# Mytilus galloprovincialis MGAL_10B021000, Proteasome subunit alpha type

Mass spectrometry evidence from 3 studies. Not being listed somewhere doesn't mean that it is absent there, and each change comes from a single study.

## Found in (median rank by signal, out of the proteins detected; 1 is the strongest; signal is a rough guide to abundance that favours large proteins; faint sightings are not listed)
oocytes | #390 of 2700 (1 study)
gill | #580 of 3600 (1 study)
hemocytes | #530 of 1100 (1 study)